## Homo sapiens ANXA5 – Annexin A5 [P08758] (entries 1 to 265 of 1591)

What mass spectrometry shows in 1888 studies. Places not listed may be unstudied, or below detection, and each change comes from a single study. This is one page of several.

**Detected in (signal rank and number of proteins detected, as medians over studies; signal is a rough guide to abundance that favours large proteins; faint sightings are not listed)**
• gingival fibroblasts (Homo sapiens with Human alphaherpesvirus 1); rank 2 of 5200 (1 study)
• K029A cells; rank 3 of 6600 (1 study)
• cultured adipocytes; rank 3 of 6000 (1 study)
• cholangiocytes; rank 5 of 7500 (1 study)
• cancer-associated fibroblasts; rank 8 of 6700 (2 studies, 5 to 11)
• WM239A cells; rank 9 of 7200 (1 study)
• bone marrow stromal cells; rank 7 of 2800 (2 studies, 6 to 8)
• dermal fibroblasts; rank 11 of 5000 (9 studies, middle half 11 to 36)
• placenta barrier model; rank 14 of 7000 (1 study)
• synovial fibroblasts; rank 8 of 2200 (3 studies, 5 to 18)
• coronary artery smooth muscle cells; rank 10 of 3600 (2 studies, 8 to 13)
• EA.hy926 cells; rank 16 of 7900 (2 studies, 13 to 19)
• circulating osteoprogenitor cells; rank 10 of 2900 (1 study)
• skin fibroblasts; rank 12 of 3900 (10 studies, middle half 7 to 27)
• MFM223 and MDA-MB-231 cells; rank 16 of 6900 (1 study)
• brown adipocytes; rank 11 of 3100 (1 study)
• ReN-derived astrocytes; rank 10 of 2300 (1 study)
• trigeminal ganglion; rank 10 of 2300 (1 study)
• SK-MEL-2 cells; rank 17 of 6600 (1 study)
• IGROV1 cells; rank 16 of 5200 (1 study)
• cardiac fibroblasts; rank 13 of 3200 (2 studies)
• iPSC-derived macrophages; rank 16 of 4500 (4 studies, 12 to 27)
• macrophages; rank 14 of 3600 (2 studies, 8 to 20)
• IMR-90 cells; rank 22 of 8500 (1 study)
• dental pulp stem cells; rank 16 of 4400 (1 study)
• endothelial colony forming cells; rank 23 of 8300 (1 study)
• endometrial stromal cells; rank 9 of 1300 (1 study)
• iPSC-derived microglia; rank 18 of 4800 (4 studies, 11 to 43)
• differentiated neurons; rank 15 of 3200 (1 study)
• adipose-derived mesenchymal stromal cells; rank 2 of 57 (1 study)
• lung adenocarcinoma; rank 20 of 4800 (2 studies, 18 to 21)
• HFF-1 cells; rank 20 of 4700 (4 studies, 7 to 33)
• MRC-5 cells; rank 17 of 3500 (3 studies, 15 to 29)
• aortic smooth muscle cells; rank 21 of 5300 (1 study)
• HFF-1 cells (Homo sapiens with Monkeypox virus); rank 16 of 3000 (1 study)
• cardiac endothelial cells; rank 27 of 8400 (1 study)
• cytotrophoblast progenitor cells; rank 16 of 2900 (1 study)
• hepatocyte-like cells; rank 17 of 3300 (1 study)
• KGN cells; rank 19 of 4100 (3 studies, 18 to 38)
• iPSC-derived astrocytes (Homo sapiens with JC polyomavirus); rank 26 of 7600 (1 study)
• SaOS-2 cells; rank 25 of 7000 (1 study)
• patient-derived tumoroids; rank 25 of 6600 (1 study)
• UPMM2 cells; rank 17 of 3000 (1 study)
• choroid plexus organoids; rank 25 of 6300 (1 study)
• aortic endothelial cells; rank 25 of 6100 (2 studies, 18 to 32)
• UPMD2 cells; rank 18 of 3200 (1 study)
• KURAMOCHI cells; rank 23 of 5100 (1 study)
• hepatic stellate cells; rank 26 of 6400 (1 study)
• limbal epithelial stem cells; rank 21 of 4100 (1 study)
• bone marrow mesenchymal stromal cells; rank 24 of 4800 (2 studies, 13 to 34)
• SK-MEL-28 cells; rank 28 of 7000 (2 studies, 23 to 34)
• hepatic progenitor cells; rank 20 of 3400 (1 study)
• liver endothelial cells; rank 32 of 8400 (1 study)
• 92-1 cells; rank 19 of 2900 (1 study)
• brain endothelial cells; rank 33 of 8500 (1 study)
• thoracic aorta; rank 30 of 6800 (1 study)
• bone marrow mesenchymal stem cells; rank 23 of 4000 (3 studies, 5 to 180)
• melanoma tumor; rank 19 of 2700 (1 study)
• lung alveoli; rank 15 of 1700 (1 study)
• adrenal gland; rank 29 of 6300 (3 studies, 7 to 51)
• blood outgrowth endothelial cells; rank 34 of 8300 (1 study)
• cortex-derived Silk-Ovarioids; rank 9 of 580 (1 study)
• ES-2 cells; rank 26 of 4800 (1 study)
• monocytes (Homo sapiens with Zika virus); rank 20 of 2800 (1 study)
• testicular peritubular cells; rank 19 of 2600 (2 studies, 17 to 21)
• myotubes; rank 19 of 2500 (3 studies, 19 to 52)
• 3D bone model; rank 22 of 3300 (1 study)
• LPS141 cells; rank 31 of 6600 (1 study)
• foreskin fibroblasts; rank 21 of 3000 (3 studies, 20 to 65)
• lung endothelial cells; rank 36 of 8500 (1 study)
• valve interstitial cells; rank 34 of 7600 (1 study)
• RD cells; rank 34 of 7700 (2 studies, 29 to 40)
• pancreatic islets; rank 27 of 4700 (3 studies, 21 to 87)
• dermal lymphatic endothelial cells; rank 27 of 4600 (1 study)
• myoblasts; rank 20 of 2700 (2 studies, 19 to 22)
• head and neck squamous cell carcinoma tumor; rank 38 of 9200 (1 study)
• myoblasts (Homo sapiens with Zika virus); rank 23 of 3300 (1 study)
• occipital artery; rank 26 of 4200 (1 study)
• pericytes (Homo sapiens with Human immunodeficiency virus 1 with Severe acute respiratory syndrome coronavirus 2); rank 33 of 6500 (1 study)
• fibroblasts (Homo sapiens with Human betaherpesvirus 5); rank 34 of 6900 (1 study)
• MRC-5 cells (Homo sapiens with Simian adenovirus Y25 with Severe acute respiratory syndrome coronavirus 2); rank 32 of 5900 (1 study)
• DU145 cells; rank 33 of 6200 (2 studies, 30 to 36)
• H4 cells; rank 30 of 5100 (1 study)
• QH cells; rank 25 of 3500 (1 study)
• pancreatic tumor epithelium; rank 24 of 3200 (1 study)
• brain microvascular endothelial cells; rank 30 of 4900 (5 studies, 23 to 44)
• subcutaneous adipose tissue; rank 24 of 3100 (4 studies, 8 to 52)
• olfactory mucosa; rank 25 of 3300 (1 study)
• kidney endothelial cells; rank 40 of 8500 (1 study)
• pericytes (Homo sapiens with Severe acute respiratory syndrome coronavirus 2); rank 35 of 6500 (1 study)
• UPMM3 cells; rank 25 of 3200 (1 study)
• bone marrow mesenchymal progenitor cells; rank 26 of 3500 (1 study)
• microglia; rank 38 of 7200 (1 study)
• iPSC-derived retinal pigment epithelium; rank 39 of 7600 (1 study)
• BJ-5ta cells; rank 36 of 6400 (1 study)
• HUVEC; rank 35 of 6000 (7 studies, 18 to 80)
• tumor pericytes; rank 34 of 5600 (1 study)
• WI-38 cells; rank 23 of 2500 (1 study)
• mesangial cells; rank 38 of 6800 (1 study)
• thyroid gland; rank 29 of 4000 (3 studies, 16 to 51)
• exocrine pancreas parenchyma; rank 23 of 2500 (1 study)
• NIH:OVCAR-3 cells; rank 33 of 4900 (1 study)
• HFFF-TERT fibroblasts (Homo sapiens with human cytomegalovirus); rank 36 of 5800 (1 study)
• tumor-associated macrophages; rank 32 of 4700 (2 studies, 19 to 46)
• monocyte-derived mature dendritic cells (Homo sapiens with Human alphaherpesvirus 2); rank 30 of 3900 (1 study)
• mature monocyte-derived dendritic cells (Homo sapiens with human herpesvirus 2); rank 30 of 3800 (1 study)
• U-87 MG cells; rank 35 of 5200 (4 studies, 10 to 42)
• SK-MEL-239 cells; rank 34 of 4700 (1 study)
• Hs68 cells; rank 17 of 1200 (1 study)
• cartilage chondrocytes; rank 28 of 3100 (1 study)
• mature scar; rank 19 of 1400 (1 study)
• temporal artery; rank 34 of 4200 (1 study)
• DKFZ-BT66 cells; rank 40 of 5700 (1 study)
• glioblastoma; rank 32 of 3400 (8 studies, middle half 16 to 52)
• medulla-derived Silk-Ovarioids; rank 13 of 580 (1 study)
• gastric tumor tissue; rank 21 of 1500 (1 study)
• prostate cancer organoids; rank 46 of 7100 (1 study)
• BT-549 cells; rank 42 of 5900 (4 studies, 27 to 290)
• SW1990 cells; rank 46 of 7000 (1 study)
• astrocytes; rank 35 of 4000 (3 studies, 23 to 150)
• gastric tumor stroma; rank 22 of 1500 (1 study)
• RPE1 cells; rank 30 of 3000 (6 studies, 19 to 68)
• monocyte-derived macrophages; rank 33 of 3400 (11 studies, middle half 22 to 42)
• mature monocyte-derived dendritic cells; rank 35 of 3800 (1 study)
• BLM cells; rank 50 of 7700 (1 study)
• kidney tubular epithelial cells; rank 55 of 9200 (1 study)
• HFF-1 cells (Homo sapiens with Human betaherpesvirus 5); rank 41 of 5100 (1 study)
• OVCAR-8 cells; rank 45 of 6000 (3 studies, 38 to 61)
• liver sinusoidal endothelial cells; rank 48 of 6800 (1 study)
• melanoma; rank 50 of 7300 (3 studies, 34 to 120)
• SNU-387 cells; rank 46 of 6300 (2 studies, 38 to 55)
• high-grade glioma; rank 34 of 3500 (2 studies, 13 to 56)
• HepAD38 cells; rank 39 of 4400 (1 study)
• olfactory neuroepithelial cells; rank 32 of 2900 (1 study)
• OVSAHO cells; rank 42 of 5000 (1 study)
• craniopharyngioma; rank 36 of 3600 (1 study)
• iPSC-derived astrocytes; rank 50 of 6800 (4 studies, 24 to 190)
• infrarenal aorta; rank 29 of 2300 (1 study)
• umbilical vein endothelial cells; rank 39 of 4100 (6 studies, 17 to 78)
• monocyte-derived mature dendritic cells; rank 38 of 3900 (1 study)
• meningioma; rank 20 of 1100 (3 studies, 12 to 38)
• SK-MEL-147 cells; rank 55 of 8000 (1 study)
• BT40 cells; rank 42 of 4600 (1 study)
• articular chondrocytes; rank 39 of 4000 (2 studies, 19 to 59)
• pericytes; rank 50 of 6500 (1 study)
• decidua; rank 27 of 1900 (1 study)
• hCMEC/D3 cells; rank 46 of 5500 (2 studies, 39 to 53)
• stem cell-derived islets; rank 43 of 4700 (1 study)
• THP-1 macrophages (Homo sapiens with Vaccinia virus); rank 54 of 7200 (1 study)
• Caki-1 cells; rank 30 of 2200 (3 studies, 28 to 98)
• SK-OV-3 cells; rank 40 of 3900 (5 studies, 27 to 83)
• monocyte-derived mature dendritic cells (Homo sapiens with Human alphaherpesvirus 1); rank 40 of 3900 (1 study)
• ChiPS4 cells; rank 40 of 3900 (1 study)
• pheochromocytoma cells; rank 39 of 3600 (1 study)
• WPMY-1 cells; rank 36 of 3100 (1 study)
• neuroepithelial stem cells; rank 37 of 3200 (1 study)
• AC16 cells; rank 52 of 6500 (2 studies, 42 to 63)
• PC-3 cells; rank 48 of 5200 (11 studies, middle half 26 to 66)
• patient-derived glioblastoma cells; rank 43 of 4100 (1 study)
• OMM2.5 cells; rank 39 of 3400 (1 study)
• PNT1A cells; rank 50 of 5300 (1 study)
• liver metastasis; rank 58 of 7000 (1 study)
• skin dermal-epidermal junction; rank 21 of 920 (1 study)
• meninges; rank 36 of 2800 (2 studies, 29 to 44)
• GAMG cells; rank 58 of 7000 (2 studies, 23 to 93)
• visceral adipose tissue; rank 33 of 2300 (3 studies, 28 to 58)
• NCI-H838 cells; rank 39 of 3100 (1 study)
• HFFF2 cells; rank 57 of 6700 (1 study)
• OECM-1 cells; rank 57 of 6700 (1 study)
• Tig120 fibroblasts; rank 41 of 3500 (1 study)
• osteoblasts; rank 59 of 7100 (1 study)
• HFFF-TERT fibroblasts (Homo sapiens with Vaccinia virus); rank 58 of 6900 (2 studies, 39 to 78)
• monocytes; rank 38 of 2900 (4 studies, 23 to 56)
• epiretinal membrane; rank 24 of 1200 (1 study)
• stem cell-derived cardiomyocyte aggregates; rank 45 of 4000 (1 study)
• maternal-fetal contact region; rank 25 of 1200 (1 study)
• HFFF-TERT fibroblasts; rank 60 of 6900 (2 studies, 36 to 84)
• MNT-1 cells; rank 55 of 5800 (2 studies, 34 to 76)
• ACH-3P cells; rank 37 of 2600 (1 study)
• 1321N1 cells; rank 76 of 11000 (1 study)
• vestibular schwannoma; rank 17 of 530 (1 study)
• OE19 cells; rank 42 of 3200 (1 study)
• chorionic villi; rank 25 of 1100 (2 studies, 21 to 29)
• medulloblastoma; rank 67 of 7700 (2 studies, 64 to 70)
• air-liquid interface bronchial epithelial cultures (Homo sapiens with Rhinovirus C); rank 34 of 1900 (1 study)
• pancreatic cancer cell lines; rank 46 of 3500 (1 study)
• lymph node; rank 35 of 2000 (1 study)
• mesenchymal stem cells; rank 55 of 4800 (4 studies, 19 to 100)
• endometrial organoids; rank 26 of 1100 (1 study)
• pancreatic cancer cells; rank 64 of 6300 (3 studies, 17 to 290)
• adipocytes; rank 50 of 3700 (2 studies, 20 to 79)
• HFFF2 cells (Homo sapiens with Human betaherpesvirus 5); rank 67 of 6800 (1 study)
• MKL-1 cells (Homo sapiens with Merkel cell polyomavirus); rank 51 of 3900 (1 study)
• amnion; rank 38 of 2100 (1 study)
• meibomian gland carcinoma cells; rank 51 of 3800 (1 study)
• iPSC-derived myoblasts; rank 63 of 5700 (1 study)
• paraganglioma; rank 49 of 3500 (1 study)
• U2OS cells; rank 58 of 4800 (20 studies, middle half 36 to 100)
• iris; rank 44 of 2800 (1 study)
• nasal epithelium ALI culture; rank 55 of 4300 (1 study)
• LM3 cells; rank 61 of 5300 (1 study)
• ovarian tumor; rank 72 of 7300 (3 studies, 48 to 110)
• ovary; rank 50 of 3600 (2 studies, 29 to 72)
• gastric tumor tissue immune cells; rank 34 of 1600 (1 study)
• glioma stem cells; rank 71 of 7000 (3 studies, 55 to 83)
• Ishikawa cells; rank 62 of 5400 (2 studies, 31 to 93)
• Huh-7 Lunet cells; rank 44 of 2700 (1 study)
• intestinal epithelial cell monolayers; rank 63 of 5500 (1 study)
• MDA-MB-231 cells; rank 55 of 4200 (39 studies, middle half 40 to 96)
• KM12SM cells; rank 70 of 6700 (1 study)
• medulloblastoma tumor; rank 78 of 8300 (1 study)
• vertebra; rank 65 of 5700 (1 study)
• granulosa cells; rank 54 of 4000 (4 studies, 34 to 70)
• pancreatic ductal adenocarcinoma xenograft (Homo sapiens with Mus musculus); rank 46 of 2800 (1 study)
• skull; rank 56 of 4200 (2 studies, 40 to 73)
• olfactory bulb; rank 48 of 3000 (2 studies, 45 to 51)
• HepaRG cells; rank 41 of 2200 (3 studies, 34 to 76)
• lung tumor; rank 60 of 4700 (5 studies, 32 to 140)
• iPSC-derived cardioids; rank 59 of 4600 (1 study)
• fibroblasts (Homo sapiens with human cytomegalovirus); rank 71 of 6600 (1 study)
• HT-1080 cells; rank 62 of 5000 (5 studies, 37 to 80)
• retinal pigment epithelium; rank 74 of 7100 (1 study)
• coronary artery endothelial cells; rank 55 of 3900 (4 studies, 44 to 94)
• cartilage; rank 22 of 620 (1 study)
• dental pulp; rank 26 of 870 (1 study)
• OV231 cells; rank 75 of 7200 (1 study)
• EBC-1 cells; rank 62 of 5000 (2 studies, 54 to 71)
• podocytes; rank 46 of 2700 (2 studies, 23 to 69)
• NCI-H1975 cells; rank 66 of 5500 (2 studies, 47 to 86)
• THP-1 macrophages; rank 51 of 3200 (11 studies, middle half 37 to 64)
• fibroblasts; rank 68 of 5700 (6 studies, 4 to 120)
• HFE cells; rank 37 of 1700 (1 study)
• skin mast cells; rank 49 of 2900 (1 study)
• lung airway cells; rank 35 of 1500 (1 study)
• thyroid; rank 40 of 1900 (3 studies, 14 to 63)
• CD8+ CAR-T cells; rank 73 of 6400 (1 study)
• A-498 cells; rank 67 of 5300 (2 studies, 59 to 75)
• RPTEC/TERT1 cells; rank 54 of 3300 (2 studies, 48 to 59)
• SK-HEP-1 cells; rank 56 of 3600 (1 study)
• 143B cells; rank 63 of 4500 (1 study)
• exocrine pancreas; rank 72 of 5800 (2 studies, 41 to 100)
• teratoma; rank 55 of 3400 (1 study)
• nasal epithelium ALI culture (Homo sapiens with Severe acute respiratory syndrome coronavirus 2); rank 62 of 4300 (1 study)
• SKOV3-IP1 cells; rank 75 of 6300 (1 study)
• renal proximal tubular epithelial cells (Homo sapiens with BK polyomavirus); rank 83 of 7500 (1 study)
• pluripotent stem cells; rank 72 of 5600 (1 study)
• THP-1 cells (Homo sapiens with Mycobacterium marinum); rank 53 of 3100 (1 study)
• HFF cells infected with parasites (Toxoplasma gondii with Homo sapiens); rank 61 of 4000 (1 study)
• pancreatic β-like cell spheroids; rank 47 of 2400 (1 study)
• PSN1 cells; rank 92 of 8900 (1 study)
• OKF6/TERT1 cells; rank 63 of 4100 (1 study)
• bile duct; rank 52 of 2800 (2 studies, 43 to 60)
• embryo; rank 34 of 1200 (1 study)
• spleen; rank 56 of 3200 (1 study)
• NCI-H1650 cells; rank 57 of 3300 (1 study)
• OV81.2 cells; rank 84 of 7200 (1 study)
• adrenal medulla; rank 49 of 2400 (1 study)
• brainstem; rank 63 of 4000 (1 study)
• DKFZ-BT40 cells; rank 75 of 5600 (1 study)
• SeAx cells; rank 59 of 3500 (1 study)
• fibroblasts (Homo sapiens with Murine respirovirus); rank 86 of 7300 (1 study)
• A549 cells (Homo sapiens with Influenza A virus); rank 84 of 7100 (4 studies, 77 to 630)
• dermis; rank 48 of 2300 (3 studies, 20 to 150)
• triple-negative breast cancer cells; rank 48 of 2300 (1 study)
• mature monocyte-derived dendritic cells (Homo sapiens with human herpesvirus 1); rank 62 of 3800 (1 study)